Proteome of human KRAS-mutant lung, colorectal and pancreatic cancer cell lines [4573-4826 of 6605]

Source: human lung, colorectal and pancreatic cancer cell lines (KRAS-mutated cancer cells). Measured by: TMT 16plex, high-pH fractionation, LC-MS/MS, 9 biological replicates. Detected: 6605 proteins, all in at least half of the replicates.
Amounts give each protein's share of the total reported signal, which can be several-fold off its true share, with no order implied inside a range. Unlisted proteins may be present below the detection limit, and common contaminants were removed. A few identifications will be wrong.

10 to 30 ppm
ATP-binding cassette sub-family C member 3 (ABCC3) [O15438]; Lysosomal acid phosphatase (ACP2) [P11117]; Acetyl-coenzyme A synthetase 2-like, mitochondrial (ACSS1) [Q9NUB1]; Actin, cytoplasmic 1 (ACTB) [P60709]; Actin-related protein 8 (ACTR8) [Q9H981]; Adenylate cyclase type 3 (ADCY3) [O60266]; AF4/FMR2 family member 4 (AFF4) [Q9UHB7]; Agrin (AGRN) [O00468]; RAC-alpha serine/threonine-protein kinase (AKT1) [P31749]; GDP-Man:Man(3)GlcNAc(2)-PP-Dol alpha-1,2-mannosyltransferase (ALG11) [Q2TAA5]; Alpha-ketoglutarate-dependent dioxygenase alkB homolog 3 (ALKBH3) [Q96Q83]; Alpha-methylacyl-CoA racemase (AMACR) [Q9UHK6]; Ankyrin repeat and IBR domain-containing protein 1 (ANKIB1) [Q9P2G1]; Annexin A10 (ANXA10) [Q9UJ72]; Annexin A8 (ANXA8) [P13928]; AP-1 complex subunit mu-2 (AP1M2) [Q9Y6Q5]; DNA dC->dU-editing enzyme APOBEC-3C (APOBEC3C) [Q9NRW3]; DCC-interacting protein 13-beta (APPL2) [Q8NEU8]; Rho GTPase-activating protein 21 (ARHGAP21) [Q5T5U3]; Rho guanine nucleotide exchange factor 40 (ARHGEF40) [Q8TER5]; Armadillo repeat-containing protein 1 (ARMC1) [Q9NVT9].
Arrestin domain-containing protein 1 (ARRDC1) [Q8N5I2]; Arf-GAP with SH3 domain, ANK repeat and PH domain-containing protein 2 (ASAP2) [O43150]; Histone chaperone ASF1A (ASF1A) [Q9Y294]; Polyamine-transporting ATPase 13A3 (ATP13A3) [Q9H7F0]; Ataxin-3 (ATXN3) [P54252]; Ataxin-7-like protein 3B (ATXN7L3B) [Q96GX2]; Branched-chain-amino-acid aminotransferase, cytosolic (BCAT1) [P54687]; Bcl-2-like protein 12 (BCL2L12) [Q9HB09]; BET1-like protein (BET1L) [Q9NYM9]; Bridge-like lipid transfer protein family member 3A (BLTP3A) [Q6BDS2]; BMP-2-inducible protein kinase (BMP2K) [Q9NSY1]; Vesicle transport protein SEC20 (BNIP1) [Q12981]; Biorientation of chromosomes in cell division protein 1 (BOD1) [Q96IK1]; Bromodomain-containing protein 9 (BRD9) [Q9H8M2]; BTB/POZ domain-containing protein 2 (BTBD2) [Q9BX70]; Uncharacterized protein C19orf47 (C19orf47) [Q8N9M1]; UPF0690 protein C1orf52 (C1orf52) [Q8N6N3]; Calmodulin-regulated spectrin-associated protein 1 (CAMSAP1) [Q5T5Y3]; Coiled-coil domain-containing protein 174 (CCDC174) [Q6PII3]; Coiled-coil domain-containing protein 97 (CCDC97) [Q96F63]; G1/S-specific cyclin-D1 (CCND1) [P24385].
CD320 antigen (CD320) [Q9NPF0]; Cdc42 effector protein 4 (CDC42EP4) [Q9H3Q1]; Phosphatidate cytidylyltransferase 2 (CDS2) [O95674]; Major centromere autoantigen B (CENPB) [P07199]; Cilia- and flagella-associated protein 36 (CFAP36) [Q96G28]; Choline dehydrogenase, mitochondrial (CHDH) [Q8NE62]; Cytochrome c oxidase assembly factor 3 homolog, mitochondrial (COA3) [Q9Y2R0]; Cytochrome c oxidase assembly factor 4 homolog, mitochondrial (COA4) [Q9NYJ1]; COMM domain-containing protein 10 (COMMD10) [Q9Y6G5]; COMM domain-containing protein 4 (COMMD4) [Q9H0A8]; COMM domain-containing protein 7 (COMMD7) [Q86VX2]; Copine-7 (CPNE7) [Q9UBL6]; Cellular retinoic acid-binding protein 2 (CRABP2) [P29373]; Protein disulfide isomerase CRELD2 (CRELD2) [Q6UXH1]; Cleavage stimulation factor subunit 2 tau variant (CSTF2T) [Q9H0L4]; Cytoplasmic tRNA 2-thiolation protein 1 (CTU1) [Q7Z7A3]; DnaJ homolog subfamily C member 21 (DNAJC21) [Q5F1R6]; Deoxyribonuclease-2-alpha (DNASE2) [O00115]; Dipeptidyl peptidase 8 (DPP8) [Q6V1X1]; E3 ubiquitin-protein ligase DTX3L (DTX3L) [Q8TDB6]; Segment polarity protein dishevelled homolog DVL-2 (DVL2) [O14641].
Dynein light chain Tctex-type 1 (DYNLT1) [P63172]; Eukaryotic translation initiation factor 4E transporter (EIF4ENIF1) [Q9NRA8]; Elongator complex protein 6 (ELP6) [Q0PNE2]; ER membrane protein complex subunit 10 (EMC10) [Q5UCC4]; Histone acetyltransferase p300 (EP300) [Q09472]; Protein 4.1 (EPB41) [P11171]; Mammalian ependymin-related protein 1 (EPDR1) [Q9UM22]; Ephrin type-B receptor 4 (EPHB4) [P54760]; DNA excision repair protein ERCC-1 (ERCC1) [P07992]; Glutamate-rich protein 1 (ERICH1) [Q86X53]; Nuclease EXOG, mitochondrial (EXOG) [Q9Y2C4]; Acyl-CoA 6-desaturase (FADS2) [O95864]; F-box/LRR-repeat protein 6 (FBXL6) [Q8N531]; F-box only protein 30 (FBXO30) [Q8TB52]; F-box only protein 6 (FBXO6) [Q9NRD1]; F-BAR domain only protein 2 (FCHO2) [Q0JRZ9]; Protein fem-1 homolog B (FEM1B) [Q9UK73]; FGGY carbohydrate kinase domain-containing protein (FGGY) [Q96C11]; Four and a half LIM domains protein 1 (FHL1) [Q13642]; Peptidyl-prolyl cis-trans isomerase FKBP7 (FKBP7) [Q9Y680]; FUN14 domain-containing protein 2 (FUNDC2) [Q9BWH2].
Galactocerebrosidase (GALC) [P54803]; N-acetylgalactosamine-6-sulfatase (GALNS) [P34059]; Polypeptide N-acetylgalactosaminyltransferase 3 (GALNT3) [Q14435]; Gem-associated protein 2 (GEMIN2) [O14893]; Glutathione hydrolase 7 (GGT7) [Q9UJ14]; ARF GTPase-activating protein GIT2 (GIT2) [Q14161]; Beta-galactosidase-1-like protein 2 (GLB1L2) [Q8IW92]; mRNA export factor GLE1 (GLE1) [Q53GS7]; Geminin (GMNN) [O75496]; General transcription factor IIH subunit 4 (GTF2H4) [Q92759]; General transcription factor IIH subunit 5 (GTF2H5) [Q6ZYL4]; Histone H1.3 (H1-3) [P16402]; Methyltransferase HEMK2 (HEMK2) [Q9Y5N5]; Probable E3 ubiquitin-protein ligase HERC1 (HERC1) [Q15751]; Biotin--protein ligase (HLCS) [P50747]; 17-beta-hydroxysteroid dehydrogenase type 2 (HSD17B2) [P37059]; Interferon-induced transmembrane protein 2 (IFITM2) [Q01629]; Insulin-like growth factor-binding protein 4 (IGFBP4) [P22692]; Immortalization up-regulated protein (IMUP) [Q9GZP8]; Integrator complex subunit 10 (INTS10) [Q9NVR2]; Interferon-stimulated gene 20 kDa protein (ISG20) [Q96AZ6].
T-cell immunomodulatory protein (ITFG1) [Q8TB96]; Integrin alpha-11 (ITGA11) [Q9UKX5]; Inositol-tetrakisphosphate 1-kinase (ITPK1) [Q13572]; Junctophilin-1 (JPH1) [Q9HDC5]; KAT8 regulatory NSL complex subunit 1 (KANSL1) [Q7Z3B3]; Keratinocyte-associated transmembrane protein 2 (KCT2) [Q8NC54]; Lysine-specific demethylase 4A (KDM4A) [O75164]; Kinesin-like protein KIFC3 (KIFC3) [Q9BVG8]; Keratin, type I cytoskeletal 20 (KRT20) [P35900]; Ragulator complex protein LAMTOR3 (LAMTOR3) [Q9UHA4]; Volume-regulated anion channel subunit LRRC8A (LRRC8A) [Q8IWT6]; Volume-regulated anion channel subunit LRRC8E (LRRC8E) [Q6NSJ5]; LYR motif-containing protein 1 (LYRM1) [O43325]; Macoilin (MACO1) [Q8N5G2]; MAD2L1-binding protein (MAD2L1BP) [Q15013]; E3 ubiquitin-protein transferase MAEA (MAEA) [Q7L5Y9]; Amine oxidase [flavin-containing] B (MAOB) [P27338]; MAP kinase-activated protein kinase 2 (MAPKAPK2) [P49137]; Acyl-coenzyme A thioesterase MBLAC2 (MBLAC2) [Q68D91]; Mediator of RNA polymerase II transcription subunit 1 (MED1) [Q15648]; Mediator of RNA polymerase II transcription subunit 20 (MED20) [Q9H944].
Menin (MEN1) [O00255]; Methyltransferase-like 26 (METTL26) [Q96S19]; Microfibrillar-associated protein 1 (MFAP1) [P55081]; Major facilitator superfamily domain-containing protein 10 (MFSD10) [Q14728]; Mitochondrial genome maintenance exonuclease 1 (MGME1) [Q9BQP7]; E3 ubiquitin-protein ligase MIB1 (MIB1) [Q86YT6]; [F-actin]-monooxygenase MICAL3 (MICAL3) [Q7RTP6]; Motile sperm domain-containing protein 2 (MOSPD2) [Q8NHP6]; Small ribosomal subunit protein uS14m (MRPS14) [O60783]; Small ribosomal subunit protein bS16m (MRPS16) [Q9Y3D3]; Mitochondrial amidoxime-reducing component 1 (MTARC1) [Q5VT66]; Myeloid differentiation primary response protein MyD88 (MYD88) [Q99836]; Mitotic-spindle organizing protein 2B (MZT2B) [Q6NZ67]; Neurocalcin-delta (NCALD) [P61601]; Nuclear receptor coactivator 7 (NCOA7) [Q8NI08]; Nuclear distribution protein nudE-like 1 (NDEL1) [Q9GZM8]; NADPH-dependent diflavin oxidoreductase 1 (NDOR1) [Q9UHB4]; NADH dehydrogenase [ubiquinone] 1 beta subcomplex subunit 3 (NDUFB3) [O43676]; NADH dehydrogenase [ubiquinone] 1 subunit C1, mitochondrial (NDUFC1) [O43677]; NF-X1-type zinc finger protein NFXL1 (NFXL1) [Q6ZNB6]; NmrA-like family domain-containing protein 1 (NMRAL1) [Q9HBL8].
Non-POU domain-containing octamer-binding protein (NONO) [Q15233]; H/ACA ribonucleoprotein complex subunit 3 (NOP10) [Q9NPE3]; Ribosyldihydronicotinamide dehydrogenase [quinone] (NQO2) [P16083]; Glucocorticoid receptor (NR3C1) [P04150]; Non-structural maintenance of chromosomes element 1 homolog (NSMCE1) [Q8WV22]; Non-structural maintenance of chromosomes element 4 homolog A (NSMCE4A) [Q9NXX6]; 5-cytosine rRNA methyltransferase NSUN4 (NSUN4) [Q96CB9]; Origin recognition complex subunit 5 (ORC5) [O43913]; Oligosaccharyltransferase complex subunit OSTC (OSTC) [Q9NRP0]; Pterin-4-alpha-carbinolamine dehydratase 2 (PCBD2) [Q9H0N5]; Polycomb group RING finger protein 2 (PCGF2) [P35227]; Polycomb group RING finger protein 6 (PCGF6) [Q9BYE7]; Pericentrin (PCNT) [O95613]; 6-phosphofructo-2-kinase/fructose-2,6-bisphosphatase 3 (PFKFB3) [Q16875]; PHD finger protein 14 (PHF14) [O94880]; Phosphorylase b kinase gamma catalytic chain, liver/testis isoform (PHKG2) [P15735]; Phytanoyl-CoA dioxygenase, peroxisomal (PHYH) [O14832]; Piezo-type mechanosensitive ion channel component 1 (PIEZO1) [Q92508]; Pleckstrin-2 (PLEK2) [Q9NYT0]; Pleckstrin homology domain-containing family A member 2 (PLEKHA2) [Q9HB19]; Phosphomannomutase 1 (PMM1) [Q92871].
PMS1 protein homolog 1 (PMS1) [P54277]; Protein POF1B (POF1B) [Q8WVV4]; Protein phosphatase 1 regulatory subunit 12C (PPP1R12C) [Q9BZL4]; Serine/threonine-protein phosphatase 2A catalytic subunit beta isoform (PPP2CB) [P62714]; Serine/threonine-protein phosphatase 2B catalytic subunit gamma isoform (PPP3CC) [P48454]; Prostamide/prostaglandin F synthase (PRXL2B) [Q8TBF2]; Prostaglandin F2 receptor negative regulator (PTGFRN) [Q9P2B2]; Pseudouridine-5'-phosphatase (PUDP) [Q08623]; Ras-related protein Rab-4A (RAB4A) [P20338]; RAF proto-oncogene serine/threonine-protein kinase (RAF1) [P04049]; Rap guanine nucleotide exchange factor 1 (RAPGEF1) [Q13905]; RNA-binding protein 4B (RBM4B) [Q9BQ04]; RNA-binding motif, single-stranded-interacting protein 1 (RBMS1) [P29558]; Roquin-2 (RC3H2) [Q9HBD1]; RCC1-like G exchanging factor-like protein (RCC1L) [Q96I51]; E3 ubiquitin-protein ligase rififylin (RFFL) [Q8WZ73]; Rhophilin-2 (RHPN2) [Q8IUC4]; E3 ubiquitin-protein ligase RING1 (RING1) [Q06587]; E3 ubiquitin-protein ligase RNF31 (RNF31) [Q96EP0]; Ribosome production factor 1 (RPF1) [Q9H9Y2]; Ribosomal protein S6 kinase alpha-6 (RPS6KA6) [Q9UK32].
RING finger and SPRY domain-containing protein 1 (RSPRY1) [Q96DX4]; NAD(P)H oxidoreductase RTN4IP1, mitochondrial (RTN4IP1) [Q8WWV3]; Runt-related transcription factor 1 (RUNX1) [Q01196]; Suppressor APC domain-containing protein 2 (SAPCD2) [Q86UD0]; SEC14-like protein 2 (SEC14L2) [O76054]; Histone-lysine N-methyltransferase SETD2 (SETD2) [Q9BYW2]; Small glutamine-rich tetratricopeptide repeat-containing protein beta (SGTB) [Q96EQ0]; SH3 domain-containing protein 19 (SH3D19) [Q5HYK7]; Shiftless antiviral inhibitor of ribosomal frameshifting protein (SHFL) [Q9NUL5]; Leucine-rich repeat protein SHOC-2 (SHOC2) [Q9UQ13]; Solute carrier family 12 member 9 (SLC12A9) [Q9BXP2]; Peroxisomal membrane protein PMP34 (SLC25A17) [O43808]; Equilibrative nucleoside transporter 1 (SLC29A1) [Q99808]; High affinity copper uptake protein 1 (SLC31A1) [O15431]; Sodium/hydrogen exchanger 6 (SLC9A6) [Q92581]; Smoothelin (SMTN) [P53814]; Histone-lysine N-methyltransferase SMYD3 (SMYD3) [Q9H7B4]; Sorting nexin-15 (SNX15) [Q9NRS6]; Sorting nexin-18 (SNX18) [Q96RF0]; Son of sevenless homolog 1 (SOS1) [Q07889]; Ankyrin repeat domain-containing protein SOWAHC (SOWAHC) [Q53LP3].
Spastin (SPAST) [Q9UBP0]; SPRY domain-containing protein 4 (SPRYD4) [Q8WW59]; SLIT-ROBO Rho GTPase-activating protein 1 (SRGAP1) [Q7Z6B7]; Starch-binding domain-containing protein 1 (STBD1) [O95210]; Receptor for retinol uptake STRA6 (STRA6) [Q9BX79]; Syntaxin-3 (STX3) [Q13277]; Sin3 histone deacetylase corepressor complex component SDS3 (SUDS3) [Q9H7L9]; Small VCP/p97-interacting protein (SVIP) [Q8NHG7]; Transcription initiation factor TFIID subunit 2 (TAF2) [Q6P1X5]; Protein TASOR 2 (TASOR2) [Q5VWN6]; Deoxyribonuclease TATDN3 (TATDN3) [Q17R31]; TBC1 domain family member 22A (TBC1D22A) [Q8WUA7]; Transcriptional enhancer factor TEF-1 (TEAD1) [P28347]; Transforming growth factor-beta receptor-associated protein 1 (TGFBRAP1) [Q8WUH2]; Probable tRNA(His) guanylyltransferase (THG1L) [Q9NWX6]; Thymidine kinase 2, mitochondrial (TK2) [O00142]; Serine/threonine-protein kinase tousled-like 1 (TLK1) [Q9UKI8]; Putative divalent cation/proton antiporter TMEM165 (TMEM165) [Q9HC07]; Transmembrane protein 245 (TMEM245) [Q9H330]; Thiol S-methyltransferase TMT1B (TMT1B) [Q6UX53]; Transmembrane and ubiquitin-like domain-containing protein 1 (TMUB1) [Q9BVT8].
Thioredoxin-related transmembrane protein 4 (TMX4) [Q9H1E5]; Tumor necrosis factor alpha-induced protein 8 (TNFAIP8) [O95379]; TNFAIP3-interacting protein 1 (TNIP1) [Q15025]; Torsin-2A (TOR2A) [Q5JU69]; E3 ubiquitin-protein ligase TRIM47 (TRIM47) [Q96LD4]; Tripartite motif-containing protein 59 (TRIM59) [Q8IWR1]; tRNA-splicing endonuclease subunit Sen15 (TSEN15) [Q8WW01]; U5 small nuclear ribonucleoprotein TSSC4 (TSSC4) [Q9Y5U2]; Dual specificity protein kinase TTK (TTK) [P33981]; NEDD8-conjugating enzyme UBE2F (UBE2F) [Q969M7]; E3 ubiquitin-protein ligase UBR1 (UBR1) [Q8IWV7]; Protein unc-13 homolog B (UNC13B) [O14795]; Cytochrome b-c1 complex subunit 9 (UQCR10) [Q9UDW1]; Cytochrome b-c1 complex subunit 6, mitochondrial (UQCRH) [P07919]; Up-regulator of cell proliferation (URGCP) [Q8TCY9]; UV radiation resistance-associated gene protein (UVRAG) [Q9P2Y5]; Vezatin (VEZT) [Q9HBM0]; Vacuolar ATPase assembly protein VMA22 (VMA22) [Q96NT0]; Serine/threonine-protein kinase VRK2 (VRK2) [Q86Y07]; WD repeat-containing protein 62 (WDR62) [O43379]; WD repeat domain phosphoinositide-interacting protein 2 (WIPI2) [Q9Y4P8].
Protein YIPF1 (YIPF1) [Q9Y548]; Protein yippee-like 5 (YPEL5) [P62699].